# TurboID proximity labelling of Rts3 versus a TurboID-Envy control in rapamycin-treated Saccharomyces cerevisiae

TurboID is a promiscuous biotin ligase that tags proteins lying close to whatever it is fused to; biotinylated proteins are then purified on streptavidin. Yeast expressing TurboID fused to Rts3 from the native RTS3 promoter, or TurboID fused to the fluorescent protein Envy as a control, were given biotin and treated with rapamycin before lysis. Rts3 is a nitrogen-starvation-induced inhibitor of the Sit4 (PP6) phosphatase that moves into the nucleus when TORC1 is inhibited.

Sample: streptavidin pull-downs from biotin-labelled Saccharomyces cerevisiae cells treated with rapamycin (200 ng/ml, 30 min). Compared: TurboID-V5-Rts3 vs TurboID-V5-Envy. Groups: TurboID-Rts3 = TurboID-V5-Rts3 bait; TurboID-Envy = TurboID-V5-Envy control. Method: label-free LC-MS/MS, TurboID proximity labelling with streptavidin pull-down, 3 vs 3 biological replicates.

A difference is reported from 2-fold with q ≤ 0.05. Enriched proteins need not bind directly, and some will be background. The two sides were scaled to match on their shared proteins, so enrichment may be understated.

Of 2841 proteins compared, 76 were enriched.

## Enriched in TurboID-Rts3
- HAA1, Transcriptional activator HAA1 — 7.2-fold, 3/3 agree
- RPL40B/RPL40A, Ubiquitin-ribosomal protein eL40B fusion protein — 6-fold, 3/3 agree
- GTS1, Protein GTS1 — 4.5-fold, 3/3 agree
- HRB1, Serine/arginine (SR)-type shuttling mRNA binding protein HRB1 — 4.4-fold, 3/3 agree
- RPL37B, Large ribosomal subunit protein eL37B — 4.2-fold, 3/3 agree
- RPL37A, Large ribosomal subunit protein eL37A — 4-fold, 3/3 agree
- LGE1, Transcriptional regulatory protein LGE1 — 3.9-fold, 3/3 agree
- HUA1, Proline-rich protein HUA1 — 3.7-fold, 3/3 agree
- SAS10, Something about silencing protein 10 — 3.7-fold, 3/3 agree
- YHR097C, Uncharacterized protein YHR097C — 3.5-fold, 3/3 agree
- RRP14, Ribosomal RNA-processing protein 14 — 3.5-fold, 3/3 agree
- TES1, Peroxisomal acyl-coenzyme A thioester hydrolase 1 — 3.4-fold, 3/3 agree
- YPR127W, Putative pyridoxal reductase — 3.3-fold, 3/3 agree
- MSN4, Zinc finger protein MSN4 — 3.3-fold, 3/3 agree
- HTD2, Hydroxyacyl-thioester dehydratase type 2, mitochondrial — 3-fold, 3/3 agree
- SEG1, Eisosome protein SEG1 — 3-fold, 3/3 agree
- UME6, Transcriptional regulatory protein UME6 — 2.9-fold, 3/3 agree
- TMC1, AN1-type zinc finger protein TMC1 — 2.9-fold, 3/3 agree
- YRA2, RNA annealing protein YRA2 — 2.9-fold, 3/3 agree
- AIR2, Protein AIR2 — 2.8-fold, 3/3 agree
- MSB1, Morphogenesis-related protein MSB1 — 2.8-fold, 3/3 agree
- RPL39, Large ribosomal subunit protein eL39 — 2.8-fold, 2/2 agree
- STP3, Zinc finger protein STP3 — 2.8-fold, 3/3 agree
- HRP1, Nuclear polyadenylated RNA-binding protein 4 — 2.7-fold, 3/3 agree
- MBF1, Multiprotein-bridging factor 1 — 2.7-fold, 3/3 agree
- GCS1, ADP-ribosylation factor GTPase-activating protein GCS1 — 2.6-fold, 3/3 agree
- YPL225W, Protein PBDC1 homolog — 2.6-fold, 3/3 agree
- TRX2, Thioredoxin-2 — 2.6-fold, 3/3 agree
- USB1, U6 snRNA phosphodiesterase 1 — 2.6-fold, 3/3 agree
- LYS14, Lysine biosynthesis regulatory protein LYS14 — 2.6-fold, 3/3 agree
- NOP10, H/ACA ribonucleoprotein complex subunit NOP10 — 2.6-fold, 2/2 agree
- RPS31, Ubiquitin-ribosomal protein eS31 fusion protein — 2.5-fold, 3/3 agree
- KRI1, Protein KRI1 — 2.5-fold, 3/3 agree
- BNI5, Bud neck protein 5 — 2.5-fold, 3/3 agree
- NPL3, Serine/arginine (SR)-type shuttling mRNA binding protein NPL3 — 2.5-fold, 3/3 agree
- GYP7, GTPase-activating protein GYP7 — 2.5-fold, 3/3 agree
- GFD1, mRNA transport factor GFD1 — 2.5-fold, 2/2 agree
- EMP47, Protein EMP47 — 2.5-fold, 3/3 agree
- YKT6, Synaptobrevin homolog YKT6 — 2.4-fold, 3/3 agree
- RPL8A, Large ribosomal subunit protein eL8A — 2.4-fold, 3/3 agree
- DEF1, RNA polymerase II degradation factor 1 — 2.4-fold, 3/3 agree
- BUR2, Protein BUR2 — 2.4-fold, 3/3 agree
- UTP23, rRNA-processing protein UTP23 — 2.4-fold, 3/3 agree
- PSR2, Probable phosphatase PSR2 — 2.4-fold, 2/2 agree
- SRO9, RNA-binding protein SRO9 — 2.4-fold, 3/3 agree
- SQS1, Protein SQS1 — 2.4-fold, 3/3 agree
- SNT1, Probable DNA-binding protein SNT1 — 2.4-fold, 3/3 agree
- SCD6, Protein SCD6 — 2.3-fold, 3/3 agree
- VRP1, Verprolin — 2.3-fold, 3/3 agree
- YMR124W, Uncharacterized protein YMR124W — 2.2-fold, 3/3 agree
- YBL086C, Uncharacterized protein YBL086C — 2.2-fold, 3/3 agree
- THO1, Protein THO1 — 2.2-fold, 3/3 agree
- CWC21, Pre-mRNA-splicing factor CWC21 — 2.2-fold, 3/3 agree
- NAP1, Nucleosome assembly protein — 2.2-fold, 3/3 agree
- HHO1, Histone H1 — 2.2-fold, 3/3 agree
- UTP14, U3 small nucleolar RNA-associated protein 14 — 2.1-fold, 3/3 agree
- YRA1, RNA annealing protein YRA1 — 2.1-fold, 3/3 agree
- PAL1, Protein PAL1 — 2.1-fold, 3/3 agree
- CAF120, CCR4-NOT transcriptional complex subunit CAF120 — 2.1-fold, 3/3 agree
- YBL081W, Uncharacterized protein YBL081W — 2.1-fold, 3/3 agree
- AGE1, ADP-ribosylation factor GTPase-activating protein effector protein 1 — 2.1-fold, 3/3 agree
- TIF3, Eukaryotic translation initiation factor 4B — 2.1-fold, 3/3 agree
- PTH1, Peptidyl-tRNA hydrolase — 2-fold, 3/3 agree
- UFE1, Syntaxin UFE1 — 2-fold, 3/3 agree
- YLR287C, Uncharacterized protein YLR287C — 2-fold, 3/3 agree
- TUP1, General transcriptional corepressor TUP1 — 2-fold, 3/3 agree
- YLR363W-A, Uncharacterized protein YLR363W-A — 2-fold, 3/3 agree
- LOC1, 60S ribosomal subunit assembly/export protein LOC1 — 2-fold, 3/3 agree
- SGV1, Serine/threonine-protein kinase BUR1 — 2-fold, 3/3 agree
- TRX1, Thioredoxin-1 — 2-fold, 3/3 agree

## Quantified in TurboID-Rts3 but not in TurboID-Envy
- RTS3, Protein phosphatase type 2A regulatory subunit RTS3 — 3/3 replicates
- MSN2, Zinc finger protein MSN2 — 3/3 replicates
- CRZ1, Transcriptional regulator CRZ1 — 3/3 replicates
- SMT3, Ubiquitin-like protein SMT3 — 3/3 replicates
- RHO2, GTP-binding protein RHO2 — 3/3 replicates
- PAC10, Prefoldin subunit 3 — 3/3 replicates

Many of the enriched proteins are nuclear, including the stress-responsive transcription factors MSN2 and MSN4, the calcineurin-regulated factor CRZ1, HAA1, STP3 and UME6, as well as mRNA-binding and rRNA-processing factors. Because the control is not targeted to the nucleus, part of this enrichment may reflect where Rts3 sits rather than specific partners.